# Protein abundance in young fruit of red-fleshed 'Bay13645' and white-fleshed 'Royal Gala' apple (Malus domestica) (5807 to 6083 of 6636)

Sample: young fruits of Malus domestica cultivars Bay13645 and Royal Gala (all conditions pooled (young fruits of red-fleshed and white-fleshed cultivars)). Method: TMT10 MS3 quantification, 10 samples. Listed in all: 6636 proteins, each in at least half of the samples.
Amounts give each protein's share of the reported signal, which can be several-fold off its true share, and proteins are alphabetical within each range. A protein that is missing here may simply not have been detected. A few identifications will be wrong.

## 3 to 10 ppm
  DVH24_000156 (Coatomer subunit beta)
  DVH24_000277 (MMS19 nucleotide excision repair protein)
  DVH24_000433 (NAD(P)-binding domain-containing protein)
  DVH24_000687 (Ankyrin repeat domain-containing protein)
  DVH24_001051 (SAM-dependent MTase RsmB/NOP-type domain-containing protein)
  DVH24_001451 (FAD synthase)
  DVH24_002199 (AP2/ERF domain-containing protein)
  DVH24_005520 (SHSP domain-containing protein)
  DVH24_005799 (Uncharacterized protein)
  DVH24_005804 (Carboxypeptidase)
  DVH24_006521 (Translation initiation factor eIF2B subunit beta)
  DVH24_006888 (DNA-directed RNA polymerase III subunit)
  DVH24_007246 (Beta-glucosidase)
  DVH24_007571 (Protein kinase domain-containing protein)
  DVH24_008519 (Purple acid phosphatase)
  DVH24_009381 (Serine decarboxylase)
  DVH24_009407 (TIR domain-containing protein)
  DVH24_010178 (SEC7 domain-containing protein)
  DVH24_010537 (Alpha/beta hydrolase fold-3 domain-containing protein)
  DVH24_011416 (Protein SCAR)
  DVH24_012044 (BTB domain-containing protein)
  DVH24_012085 (Uncharacterized protein)
  DVH24_012673 ((S)-coclaurine N-methyltransferase)
  DVH24_012813 (BOS complex subunit TMEM147)
  DVH24_013169 (THUMP domain-containing protein)
  DVH24_013271 (ATP-dependent DNA helicase CHR12)
  DVH24_014075 (Nitroreductase domain-containing protein)
  DVH24_014417 (UDP-glucose 6-dehydrogenase)
  DVH24_014914 (Non-specific lipid-transfer protein)
  DVH24_015072 (PsbP C-terminal domain-containing protein)
  DVH24_015335 (EF-hand domain-containing protein)
  DVH24_016371 (Conserved oligomeric Golgi complex subunit 1)
  DVH24_016436 (Pinin/SDK/MemA protein domain-containing protein)
  DVH24_016594 (Uncharacterized protein)
  DVH24_016857 (CRAL-TRIO domain-containing protein)
  DVH24_017232 (TOD1/MUCI70 glycosyltransferase-like domain-containing protein)
  DVH24_017608 (Cyclic nucleotide-binding domain-containing protein)
  DVH24_017728 (Protein kinase domain-containing protein)
  DVH24_017946 (Arf-GAP domain-containing protein)
  DVH24_018486 (Rhodanese domain-containing protein)
  DVH24_019179 (1-(5-phosphoribosyl)-5-[(5-phosphoribosylamino)methylideneamino] imidazole-4-carboxamide isomerase, chloroplastic)
  DVH24_019280 (Exocyst subunit Exo70 family protein)
  DVH24_020746 (TF-B3 domain-containing protein)
  DVH24_021348 (Ribosome-binding factor A)
  DVH24_022219 (Cation chloride cotransporter)
  DVH24_022378 (RRM domain-containing protein)
  DVH24_024284 (PH domain-containing protein)
  DVH24_025253 (Uncharacterized protein)
  DVH24_025851 (MI domain-containing protein)
  DVH24_026188 (Uncharacterized protein)
  DVH24_027824 (protein-serine/threonine phosphatase)
  DVH24_028425 (Cell morphogenesis protein N-terminal domain-containing protein)
  DVH24_028891 (GYF domain-containing protein)
  DVH24_029613 (Uncharacterized protein)
  DVH24_029642 (Uncharacterized protein)
  DVH24_030391 (Hexosyltransferase)
  DVH24_030798 (UTP--glucose-1-phosphate uridylyltransferase)
  DVH24_030959 (Uncharacterized protein)
  DVH24_031171 (Photosynthetic NDH subunit of subcomplex B 1, chloroplastic)
  DVH24_031249 (AB hydrolase-1 domain-containing protein)
  DVH24_031363 (Serine aminopeptidase S33 domain-containing protein)
  DVH24_031569 (glycerophosphodiester phosphodiesterase)
  DVH24_031892 (ABC transmembrane type-1 domain-containing protein)
  DVH24_033351 (E3 ubiquitin-protein ligase RNF170)
  DVH24_034708 (Peptidase C1A papain C-terminal domain-containing protein)
  DVH24_035472 (Cysteine-rich receptor-like protein kinase 2)
  DVH24_035742 (Inositol polyphosphate-related phosphatase domain-containing protein)
  DVH24_035872 (PPPDE domain-containing protein)
  DVH24_036893 (Cytochrome P450)
  DVH24_036903 (Transmembrane protein)
  DVH24_036906 (CBS domain-containing protein)
  DVH24_037192 (Uncharacterized protein)
  DVH24_038265 (Uncharacterized protein)
  DVH24_038693 (Uncharacterized protein)
  DVH24_038765 (Mitogen-activated protein kinase)
  DVH24_039365 (SAP domain-containing protein)
  DVH24_039620 (ApaG domain-containing protein)
  DVH24_040308 (UBC core domain-containing protein)
  DVH24_041164 (AB hydrolase-1 domain-containing protein)
  DVH24_041317 (Fibronectin type III-like domain-containing protein)
  DVH24_041398 (type I protein arginine methyltransferase)
  DVH24_041728 (Laccase)
  DVH24_042230 (CCG-binding protein 1)

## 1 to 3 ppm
  ARRO-1 (Adventitious rooting related oxygenase)
  DVH24_000338 (Serine/threonine-protein phosphatase 2A 55 kDa regulatory subunit B)
  DVH24_001245 (HSF-type DNA-binding domain-containing protein)
  DVH24_001381 (Legumain prodomain domain-containing protein)
  DVH24_001698 (PH domain-containing protein)
  DVH24_001813 (Uncharacterized protein)
  DVH24_001893 (Glycine-rich cell wall structural protein)
  DVH24_001894 (Uncharacterized protein)
  DVH24_002045 (Uncharacterized protein)
  DVH24_002366 (BZIP domain-containing protein)
  DVH24_002409 (Xanthine dehydrogenase)
  DVH24_003098 (XS domain-containing protein)
  DVH24_003242 (C2 domain-containing protein)
  DVH24_003772 (Amino acid transporter transmembrane domain-containing protein)
  DVH24_004066 (Uncharacterized protein)
  DVH24_004071 (Serine/threonine specific protein phosphatases domain-containing protein)
  DVH24_004291 (Uncharacterized protein)
  DVH24_004354 (Trafficking protein particle complex subunit 11 domain-containing protein)
  DVH24_004827 (Transcription elongation factor spt6)
  DVH24_004841 (protein-tyrosine-phosphatase)
  DVH24_005908 (Vacuolar fusion protein MON1 homolog)
  DVH24_005995 (Interactor of constitutive active ROPs 3)
  DVH24_006188 (SOUL heme-binding protein)
  DVH24_006260 (Nuclear pore complex protein NUP1)
  DVH24_006537 (Calcineurin-like phosphoesterase domain-containing protein)
  DVH24_006729 (ENT domain-containing protein)
  DVH24_006808 (DEP domain-containing protein)
  DVH24_007032 (Equilibrative nucleoside transporter 1)
  DVH24_007152 (RRM domain-containing protein)
  DVH24_007259 (Protein root UVB sensitive/RUS domain-containing protein)
  DVH24_007336 (Importin N-terminal domain-containing protein)
  DVH24_007461 (PB1 domain-containing protein)
  DVH24_007685 (Protein kinase domain-containing protein)
  DVH24_007927 (HD domain class transcription factor)
  DVH24_008099 (BTB domain-containing protein)
  DVH24_008350 (RRM domain-containing protein)
  DVH24_008399 (Myb-like domain-containing protein)
  DVH24_008453 (Sialyltransferase-like protein)
  DVH24_008462 (Protein kinase domain-containing protein)
  DVH24_009128 (SPARK domain-containing protein)
  DVH24_009131 (peptidylprolyl isomerase)
  DVH24_009589 (ARID domain-containing protein)
  DVH24_009675 (Pentacotripeptide-repeat region of PRORP domain-containing protein)
  DVH24_009975 (HECT-type E3 ubiquitin transferase)
  DVH24_009982 (Beta-glucosidase)
  DVH24_010389 (RING-type domain-containing protein)
  DVH24_010601 (Pre-mRNA-splicing factor SLU7)
  DVH24_010811 (RRM domain-containing protein)
  DVH24_011623 (Receptor-like serine/threonine-protein kinase)
  DVH24_011789 (USP domain-containing protein)
  DVH24_012009 (Peptidase A1 domain-containing protein)
  DVH24_012125 (Uncharacterized protein)
  DVH24_012263 (Exocyst subunit Exo70 family protein)
  DVH24_012388 (Uncharacterized protein)
  DVH24_012515 (Isoflavone 2-hydroxylase)
  DVH24_012552 (Uncharacterized protein)
  DVH24_012669 (non-specific serine/threonine protein kinase)
  DVH24_012913 (Uncharacterized protein)
  DVH24_012981 (Filament-like plant protein 4)
  DVH24_013619 (Uncharacterized protein)
  DVH24_013725 (Uncharacterized protein)
  DVH24_013792 (Protein transport protein SEC23)
  DVH24_014289 (RCK N-terminal domain-containing protein)
  DVH24_014943 (Uncharacterized protein)
  DVH24_015115 (GTP-binding protein SAR1A)
  DVH24_015126 (Uncharacterized protein)
  DVH24_015151 (Folate receptor-like domain-containing protein)
  DVH24_015162 (F-actin-capping protein subunit alpha)
  DVH24_015234 (Uncharacterized protein)
  DVH24_016088 (NAD-dependent epimerase/dehydratase domain-containing protein)
  DVH24_016107 (Cytochrome b5 heme-binding domain-containing protein)
  DVH24_016347 (Protein EI24 homolog)
  DVH24_016558 (Dienelactone hydrolase domain-containing protein)
  DVH24_016598 (11-beta-hydroxysteroid dehydrogenase-like 5)
  DVH24_017388 (non-specific serine/threonine protein kinase)
  DVH24_018290 (Conserved oligomeric Golgi complex subunit 3)
  DVH24_019047 (BTB domain-containing protein)
  DVH24_019218 (DUF7148 domain-containing protein)
  DVH24_019314 (J domain-containing protein)
  DVH24_019749 (UBA domain-containing protein)
  DVH24_019915 (Cytochrome P450)
  DVH24_020016 (Protease Do-like PDZ domain-containing protein)
  DVH24_020020 (AB hydrolase-1 domain-containing protein)
  DVH24_020138 (Uncharacterized protein)
  DVH24_020225 (Major facilitator superfamily (MFS) profile domain-containing protein)
  DVH24_020399 (Transmembrane 9 superfamily member)
  DVH24_020568 (Pre-mRNA-processing protein 40A)
  DVH24_020936 (RRM domain-containing protein)
  DVH24_020943 (Uncharacterized protein)
  DVH24_021382 (SH3 domain-containing protein)
  DVH24_021660 (Uncharacterized protein)
  DVH24_021786 (Histone acetyltransferase GCN5)
  DVH24_022139 (RING-type domain-containing protein)
  DVH24_022143 (Thioesterase domain-containing protein)
  DVH24_022149 (Uncharacterized protein)
  DVH24_022198 (Protein kinase domain-containing protein)
  DVH24_022504 (Pectate lyase superfamily protein domain-containing protein)
  DVH24_022824 (AB hydrolase-1 domain-containing protein)
  DVH24_022825 (NAB domain-containing protein)
  DVH24_023237 (Golgi to ER traffic protein 4 homolog)
  DVH24_023242 (EF-hand domain-containing protein)
  DVH24_023254 (Alpha-taxilin)
  DVH24_023471 (RNA polymerase II subunit A C-terminal domain phosphatase SSU72)
  DVH24_023873 (Transcription factor 25)
  DVH24_024028 (CDP-diacylglycerol--glycerol-3-phosphate 3-phosphatidyltransferase)
  DVH24_024393 (TNase-like domain-containing protein)
  DVH24_024400 (Ribosome biogenesis protein NOP53)
  DVH24_024589 (Monocopper oxidase-like protein SKU5)
  DVH24_024740 (Uncharacterized protein)
  DVH24_025104 (CG-1 domain-containing protein)
  DVH24_025178 (F-box domain-containing protein)
  DVH24_025185 (ubiquitinyl hydrolase 1)
  DVH24_025262 (Protein-serine/threonine kinase)
  DVH24_025556 (Divinyl chlorophyllide a 8-vinyl-reductase, chloroplastic)
  DVH24_025717 (Large ribosomal subunit protein mL53)
  DVH24_026011 (2-phosphotransferase)
  DVH24_026151 (Hflx-type G domain-containing protein)
  DVH24_026232 (Peptidase A1 domain-containing protein)
  DVH24_026973 (alpha,alpha-trehalose-phosphate synthase (UDP-forming))
  DVH24_027213 (Prokaryotic-type class I peptide chain release factors domain-containing protein)
  DVH24_027617 (Exocyst subunit Exo70 family protein)
  DVH24_027949 (mRNA decay factor PAT1 domain-containing protein)
  DVH24_028210 (peroxidase)
  DVH24_028378 (NagB/RpiA/CoA transferase-like superfamily protein)
  DVH24_029046 (Peptidyl-prolyl cis-trans isomerase)
  DVH24_029166 (Enoyl reductase (ER) domain-containing protein)
  DVH24_029307 (t-SNARE coiled-coil homology domain-containing protein)
  DVH24_029347 (protein-serine/threonine phosphatase)
  DVH24_029577 (RED-like N-terminal domain-containing protein)
  DVH24_029840 (AB hydrolase-1 domain-containing protein)
  DVH24_030065 (Zeaxanthin epoxidase, chloroplastic)
  DVH24_030076 (nicotinate phosphoribosyltransferase)
  DVH24_030489 (Uncharacterized protein)
  DVH24_030656 (Paladin)
  DVH24_030838 (Protein kinase domain-containing protein)
  DVH24_030858 (Photosynthetic NDH subcomplex B 2)
  DVH24_030987 (tryptophan synthase)
  DVH24_031322 (Ubiquitin carboxyl-terminal hydrolase)
  DVH24_031656 (HAUS augmin-like complex subunit 6 N-terminal domain-containing protein)
  DVH24_032208 (Uncharacterized protein)
  DVH24_033282 (GOST seven transmembrane domain-containing protein)
  DVH24_033370 (Peptidase S59 domain-containing protein)
  DVH24_033686 (Uncharacterized protein)
  DVH24_034566 (Trafficking protein particle complex subunit 2-like protein)
  DVH24_034607 (RNA polymerase II-associated protein 1 C-terminal domain-containing protein)
  DVH24_034802 (Trafficking protein particle complex subunit 8)
  DVH24_035915 (Agenet domain-containing protein)
  DVH24_036135 (Symplekin C-terminal domain-containing protein)
  DVH24_036361 (Protein kinase domain-containing protein)
  DVH24_036416 (RNA helicase)
  DVH24_036496 (Thioredoxin domain-containing protein)
  DVH24_036789 (TPX2 C-terminal domain-containing protein)
  DVH24_036939 (Phosphoglycolate phosphatase)
  DVH24_037152 (type II protein arginine methyltransferase)
  DVH24_037483 (non-specific serine/threonine protein kinase)
  DVH24_037484 (EF-hand domain-containing protein)
  DVH24_037545 (GATA-type domain-containing protein)
  DVH24_037611 (GDSL esterase/lipase)
  DVH24_037753 (AAA+ ATPase domain-containing protein)
  DVH24_037772 (Low affinity potassium transport system protein)
  DVH24_037780 (Enoyl reductase (ER) domain-containing protein)
  DVH24_037906 (OCRE domain-containing protein)
  DVH24_038088 (Peroxidase)
  DVH24_038350 (Nardilysin-like)
  DVH24_038604 (J domain-containing protein)
  DVH24_039191 (RING-type E3 ubiquitin transferase)
  DVH24_039471 (Uncharacterized protein)
  DVH24_039600 (Peroxisomal membrane protein PEX14)
  DVH24_039601 (1-deoxy-D-xylulose-5-phosphate reductoisomerase)
  DVH24_039720 (Cysteine proteinase)
  DVH24_039740 (Radical SAM core domain-containing protein)
  DVH24_039869 (Signal recognition particle subunit SRP68)
  DVH24_040004 (UBX domain-containing protein)
  DVH24_040030 (Glutamine-dependent NAD(+) synthetase)
  DVH24_040562 (WPP domain-containing protein)
  DVH24_040757 (AMP deaminase)
  DVH24_040844 (Pre-mRNA-processing factor 17)
  DVH24_040992 (Signal recognition particle subunit SRP72)
  DVH24_041314 (Acetate/butyrate--CoA ligase AAE7, peroxisomal)
  DVH24_041553 (Vacuole membrane protein KMS1)
  DVH24_042586 (Phytocyanin domain-containing protein)
  DVH24_042667 (Histone acetyltransferase)
  DVH24_042674 (EF-hand domain-containing protein)
  DVH24_042801 (Peptidase A1 domain-containing protein)
  EXP1 (Expansin)
  FKBP53a (FK506-binding protein)
  KNOX7 (Knotted1-like homeobox)
  KOA1 (Ent-kaurene acid oxidase)
  MCM7 (DNA replication licensing factor MCM7)
  MENG (2-phytyl-1,4-beta-naphthoquinone methyltransferase, chloroplastic)
  ndhJ (NADH-quinone oxidoreductase subunit C)
  O82432 (LRR receptor-like protein kinase m4)
  rps1 (Ribosomal protein S1)
  WEB (WEB family protein At5g55860)